**C9orf78, chromosome 9 open reading frame 78, Sus scrofa [ENSSSCP00000022510]**

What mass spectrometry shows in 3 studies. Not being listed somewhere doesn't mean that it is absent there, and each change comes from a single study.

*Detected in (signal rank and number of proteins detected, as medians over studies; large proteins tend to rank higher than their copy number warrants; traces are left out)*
- pancreatic ductal organoids	rank 3700 of 8300 (1 study)
- left ventricle	rank 3000 of 5000 (1 study)
- longissimus dorsi muscle	rank 3300 of 5100 (1 study)
- right ventricle	rank 3400 of 5000 (1 study)
- right atrium	rank 3400 of 5200 (1 study)
- left atrium	rank 3500 of 5200 (1 study)